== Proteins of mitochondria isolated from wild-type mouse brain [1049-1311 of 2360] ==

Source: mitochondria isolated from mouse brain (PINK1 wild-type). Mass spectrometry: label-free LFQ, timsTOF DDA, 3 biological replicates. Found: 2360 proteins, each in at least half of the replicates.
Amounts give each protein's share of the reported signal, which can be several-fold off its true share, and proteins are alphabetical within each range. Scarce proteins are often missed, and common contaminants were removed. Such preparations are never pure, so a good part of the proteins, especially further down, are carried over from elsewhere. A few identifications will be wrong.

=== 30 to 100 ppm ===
Abcb8 (Mitochondrial potassium channel ATP-binding subunit); Abhd12 (Lysophosphatidylserine lipase ABHD12); Abr (Active breakpoint cluster region-related protein); Acads (Short-chain specific acyl-CoA dehydrogenase, mitochondrial); Acot11 (Acyl-coenzyme A thioesterase 11); Adam11 (Disintegrin and metalloproteinase domain-containing protein 11); Adap1 (ArfGAP with dual PH domains 1); Adcy5 (Adenylate cyclase type 5); Add3 (Gamma-adducin); Ahcy (Adenosylhomocysteinase); Ahsa1 (Activator of 90 kDa heat shock protein ATPase homolog 1); Ak2 (Adenylate kinase 2, mitochondrial); Aldh3a2 (Aldehyde dehydrogenase family 3 member A2).
Ank1 (Ankyrin-1); Ank3 (Ankyrin 3, epithelial); Apbb1 (Amyloid beta precursor protein binding family B member 1); Apool (MICOS complex subunit Mic27); Arhgap1 (Rho GTPase-activating protein 1); Arl3 (ADP-ribosylation factor-like protein 3); Arpc5l (Actin-related protein 2/3 complex subunit 5-like protein); Arsb (Arylsulfatase B); Astn1 (Astrotactin-1); Atox1 (Copper transport protein ATOX1); Bckdhb (2-oxoisovalerate dehydrogenase subunit beta, mitochondrial); Blmh (Bleomycin hydrolase); Btbd17 (BTB/POZ domain-containing protein 17).
C2cd2l (Phospholipid transfer protein C2CD2L); Ca8 (Carbonic anhydrase-related protein); Cacna2d2 (Voltage-dependent calcium channel subunit alpha-2/delta-2); Calu (Calumenin); Capn2 (Calpain-2 catalytic subunit); Capza1 (F-actin-capping protein subunit alpha-1); Cat (Catalase); Cdc37 (Hsp90 co-chaperone Cdc37); Cdh13 (Cadherin-13); Cdk5 (Cyclin-dependent kinase 5); Ckap4 (Cytoskeleton-associated protein 4); Ckap5 (Cytoskeleton-associated protein 5); Clasp1 (CLIP-associating protein 1).
Clpb (Mitochondrial disaggregase); Clu (Clusterin); Cntn2 (Contactin-2); Coa3 (Cytochrome c oxidase assembly factor 3 homolog, mitochondrial); Cops6 (COP9 signalosome complex subunit 6); Coq3 (Ubiquinone biosynthesis O-methyltransferase, mitochondrial); Coro1b (Coronin-1B); Cpne5 (Copine-5); Cpt2 (Carnitine O-palmitoyltransferase 2, mitochondrial); Ctsl (Procathepsin L); Cyfip1 (Cytoplasmic FMR1-interacting protein 1); Ddost (Dolichyl-diphosphooligosaccharide--protein glycosyltransferase 48 kDa subunit); Dgkz (Diacylglycerol kinase zeta).
Dhrs4 (Dehydrogenase/reductase SDR family member 4); Diras2 (GTP-binding protein Di-Ras2); Dnajb11 (DnaJ homolog subfamily B member 11); Dync1li2 (Cytoplasmic dynein 1 light intermediate chain 2); Dynll1 (Dynein light chain 1, cytoplasmic); Dynlrb1 (Dynein light chain roadblock-type 1); Ech1 (Delta(3,5)-Delta(2,4)-dienoyl-CoA isomerase, mitochondrial); Efr3b (Protein EFR3 homolog B); Ehd1 (EH domain-containing protein 1); Eif3b (Eukaryotic translation initiation factor 3 subunit B); Eif5a (Eukaryotic translation initiation factor 5A-1); Endod1 (Endonuclease domain-containing 1 protein); Epha4 (Ephrin type-A receptor 4).
Epn1 (Epsin-1); Epn2 (Epsin-2); Erc2 (ERC protein 2); Erp44 (Endoplasmic reticulum resident protein 44); Faf2 (FAS-associated factor 2); Fbxo2 (F-box only protein 2); Fundc2 (FUN14 domain-containing protein 2); Fyn (Tyrosine-protein kinase Fyn); Gabbr2 (Gamma-aminobutyric acid type B receptor subunit 2); Gars1 (Glycine--tRNA ligase); Get3 (ATPase GET3); Glb1 (Beta-galactosidase); Gm11100 (Predicted gene 11100).
Gnb4 (Guanine nucleotide-binding protein subunit beta-4); Gpr37l1 (G-protein coupled receptor 37-like 1); Gpx1 (Glutathione peroxidase 1); Gria1 (Glutamate receptor 1); Grid2 (Glutamate receptor ionotropic, delta-2); Gsn (Gelsolin); Gsr (Glutathione reductase, mitochondrial); Hcn2 (Potassium/sodium hyperpolarization-activated cyclic nucleotide-gated channel 2); Hdlbp (Vigilin); Hmox2 (Heme oxygenase 2); Hnrnpk (Heterogeneous nuclear ribonucleoprotein K); Hnrnpu (Heterogeneous nuclear ribonucleoprotein U); Homer3 (Homer protein homolog 3).
Hsbp1 (Heat shock factor-binding protein 1); Hsd17b12 (Very-long-chain 3-oxoacyl-CoA reductase); Hspa1a/Hspa1b (Heat shock 70 kDa protein 1A); Htra2 (Serine protease HTRA2, mitochondrial); Hycc2 (Hyccin 2); Ipo5 (Importin-5); Isca2 (Iron-sulfur cluster assembly 2 homolog, mitochondrial); Iscu (Iron-sulfur cluster assembly enzyme ISCU); Itpa (Inosine triphosphate pyrophosphatase); Itsn1 (Intersectin-1); Klc1 (Kinesin light chain 1); Kmt2c (Histone-lysine N-methyltransferase 2C); Kras (GTPase KRas).
Ktn1 (Kinectin); L2hgdh (L-2-hydroxyglutarate dehydrogenase, mitochondrial); Lamp1 (Lysosome-associated membrane glycoprotein 1); Lamtor3 (Ragulator complex protein LAMTOR3); Lancl1 (Glutathione S-transferase LANCL1); Lrrc57 (Leucine-rich repeat-containing protein 57); Macf1 (Microtubule-actin cross-linking factor 1, isoforms 1/2/3/4); Map2k4 (Dual specificity mitogen-activated protein kinase kinase 4); Mapk10 (Mitogen-activated protein kinase 10); Mapre2 (Microtubule-associated protein RP/EB family member 2); Micu1 (Calcium uptake protein 1, mitochondrial); Micu3 (Calcium uptake protein 3, mitochondrial); Mlc1 (Membrane protein MLC1).
Mlycd (Malonyl-CoA decarboxylase, mitochondrial); Mpc1 (Mitochondrial pyruvate carrier 1); Mpp3 (MAGUK p55 subfamily member 3); Mras (Ras-related protein M-Ras); Mrps23 (Small ribosomal subunit protein mS23); Mrps26 (Small ribosomal subunit protein mS26); Mrps27 (Small ribosomal subunit protein mS27); Mrps9 (Small ribosomal subunit protein uS9m); Mrrf (Ribosome-recycling factor, mitochondrial); Mtdh (Protein LYRIC); Mtnd4 (NADH-ubiquinone oxidoreductase chain 4); Myh14 (Myosin-14); Myo18a (Unconventional myosin-XVIIIa).
Myo6 (Unconventional myosin-VI); Nap1l4 (Nucleosome assembly protein 1-like 4); Nars1 (Asparagine--tRNA ligase, cytoplasmic); Ncs1 (Neuronal calcium sensor 1); Ndufa1 (NADH dehydrogenase [ubiquinone] 1 alpha subcomplex subunit 1); Ndufaf3 (NADH dehydrogenase [ubiquinone] 1 alpha subcomplex assembly factor 3); Ndufaf4 (NADH dehydrogenase [ubiquinone] 1 alpha subcomplex assembly factor 4); Ndufb2 (NADH dehydrogenase [ubiquinone] 1 beta subcomplex subunit 2, mitochondrial); Ndufb3 (NADH dehydrogenase [ubiquinone] 1 beta subcomplex subunit 3); Necap1 (Adaptin ear-binding coat-associated protein 1); Nectin1 (Nectin-1); Nit1 (Deaminated glutathione amidase); Nlgn2 (Neuroligin-2).
Nme1 (Nucleoside diphosphate kinase A); Npm1 (Nucleophosmin); Nptx1 (Neuronal pentraxin-1); Nt5c (5'(3')-deoxyribonucleotidase, cytosolic type); Nucb1 (Nucleobindin-1); Ogt (UDP-N-acetylglucosamine--peptide N-acetylglucosaminyltransferase 110 kDa subunit); Pacs1 (Phosphofurin acidic cluster sorting protein 1); Padi2 (Protein-arginine deiminase type-2); Paics (Bifunctional phosphoribosylaminoimidazole carboxylase/phosphoribosylaminoimidazole succinocarboxamide synthetase); Pcdh1 (Protocadherin 1); Pdcd6 (Programmed cell death protein 6); Pdk1 ([Pyruvate dehydrogenase (acetyl-transferring)] kinase isozyme 1, mitochondrial); Penk (Proenkephalin-A).
Pex5l (PEX5-related protein); Pgp (Glycerol-3-phosphate phosphatase); Pin1 (Peptidyl-prolyl cis-trans isomerase NIMA-interacting 1); Plec (Plectin); Plpbp (Pyridoxal phosphate homeostasis protein); Plpp3 (Phospholipid phosphatase 3); Plppr4 (Phospholipid phosphatase-related protein type 4); Pls3 (Plastin-3); Pmpcb (Mitochondrial-processing peptidase subunit beta); Pnp (Purine nucleoside phosphorylase); Pomc (Pro-opiomelanocortin); Por (NADPH--cytochrome P450 reductase); Ppfia3 (Liprin-alpha-3).
Ppm1e (Protein phosphatase 1E); Ppp2r5d (Serine/threonine-protein phosphatase 2A 56 kDa regulatory subunit); Ppp2r5e (Serine/threonine-protein phosphatase 2A 56 kDa regulatory subunit epsilon isoform); Ppp3cb (Serine/threonine-protein phosphatase 2B catalytic subunit beta isoform); Ppp5c (Serine/threonine-protein phosphatase 5); Pptc7 (Protein phosphatase PTC7 homolog); Prep (Prolyl endopeptidase); Prex1 (Phosphatidylinositol 3,4,5-trisphosphate-dependent Rac exchanger 1 protein); Prkacb (cAMP-dependent protein kinase catalytic subunit beta); Prkar1a (cAMP-dependent protein kinase type I-alpha regulatory subunit); Prkca (Protein kinase C alpha type); Prrt3 (Proline-rich transmembrane protein 3); Prxl2b (Prostamide/prostaglandin F synthase).
Psma2 (Proteasome subunit alpha type-2); Psma4 (Proteasome subunit alpha type-4); Psma7/Psma8 (Proteasome subunit alpha type-7); Ptcd3 (Small ribosomal subunit protein mS39); Ptgr3 (Prostaglandin reductase-3); Ptpa (Serine/threonine-protein phosphatase 2A activator); Ptpra (Receptor-type tyrosine-protein phosphatase alpha); Ptprs (Receptor-type tyrosine-protein phosphatase S); Ptrh2 (Peptidyl-tRNA hydrolase 2, mitochondrial); Rab11fip5 (Rab11 family-interacting protein 5); Rab21 (Ras-related protein Rab-21); Rab3b (Ras-related protein Rab-3B); Rab5b (Ras-related protein Rab-5B).
Rab6a (Ras-related protein Rab-6A); Rbbp9 (Serine hydrolase RBBP9); Rdh14 (Retinol dehydrogenase 14); Rgs7 (Regulator of G-protein signaling 7); Rheb (GTP-binding protein Rheb); Rims1 (Regulating synaptic membrane exocytosis protein 1); Rmdn1 (Regulator of microtubule dynamics protein 1); Rogdi (Protein rogdi homolog); Rpl10/Rpl10l (Large ribosomal subunit protein uL16); Rpl11 (Large ribosomal subunit protein uL5); Rpl13 (Large ribosomal subunit protein eL13); Rpl13a (Large ribosomal subunit protein uL13); Rpl21 (Large ribosomal subunit protein eL21).
Rpl22 (Large ribosomal subunit protein eL22); Rpl27 (Large ribosomal subunit protein eL27); Rpl27a (Large ribosomal subunit protein uL15); Rpl28 (Large ribosomal subunit protein eL28); Rpl35 (Large ribosomal subunit protein uL29); Rpl8 (Large ribosomal subunit protein uL2); Rpl9 (Large ribosomal subunit protein uL6); Rps11 (Small ribosomal subunit protein uS17); Rps14 (Small ribosomal subunit protein uS11); Rps21 (Small ribosomal subunit protein eS21); Rps28 (Small ribosomal subunit protein eS28); Rps6 (Small ribosomal subunit protein eS6); Rufy3 (Protein RUFY3).
S100a1 (Protein S100-A1); Sacm1l (Phosphatidylinositol-3-phosphatase SAC1); Sars1 (Serine--tRNA ligase, cytoplasmic); Sbf1 (Myotubularin-related protein 5); Scamp3 (Secretory carrier-associated membrane protein 3); Scarb2 (Lysosome membrane protein 2); Scn2a (Sodium channel protein type 2 subunit alpha); Scp2 (Sterol carrier protein 2); Shank3 (SH3 and multiple ankyrin repeat domains protein 3); Shmt2 (Serine hydroxymethyltransferase, mitochondrial); Sirt5 (NAD-dependent protein deacylase sirtuin-5, mitochondrial); Slc1a6 (Excitatory amino acid transporter 4); Slc30a3 (Probable proton-coupled zinc antiporter SLC30A3).
Slc6a9 (Sodium- and chloride-dependent glycine transporter 1); Sparcl1 (SPARC-like protein 1); Srgap3 (SLIT-ROBO Rho GTPase-activating protein 3); Srr (Serine racemase); Stam (Signal transducing adapter molecule 1); Stk39 (STE20/SPS1-related proline-alanine-rich protein kinase); Stmn1 (Stathmin); Strap (Serine-threonine kinase receptor-associated protein); Supv3l1 (ATP-dependent RNA helicase SUPV3L1, mitochondrial); Syncrip (Heterogeneous nuclear ribonucleoprotein Q); Taco1 (Translational activator of cytochrome c oxidase 1); Taldo1 (Transaldolase); Tecpr1 (Tectonin beta-propeller repeat-containing protein 1).
Tf (Serotransferrin); Tfg (TFG protein); Timm29 (Mitochondrial import inner membrane translocase subunit Tim29); Tmem35a (Novel acetylcholine receptor chaperone); Tmx2 (Thioredoxin-related transmembrane protein 2); Tmx3 (Protein disulfide-isomerase TMX3); Tpd52 (Tumor protein D52); Tprg1l (Tumor protein p63-regulated gene 1-like protein); Txnl1 (Thioredoxin-like protein 1); Ube2l3 (Ubiquitin-conjugating enzyme E2 L3); Uchl3/Uchl4 (Ubiquitin carboxyl-terminal hydrolase isozyme L3); Ugp2 (UTP--glucose-1-phosphate uridylyltransferase); Unc13a (Protein unc-13 homolog A).
Uqcc1 (Ubiquinol-cytochrome c reductase complex assembly factor 1); Usp9x (Ubiquitin carboxyl-terminal hydrolase 9X); Vta1 (Vacuolar protein sorting-associated protein VTA1 homolog).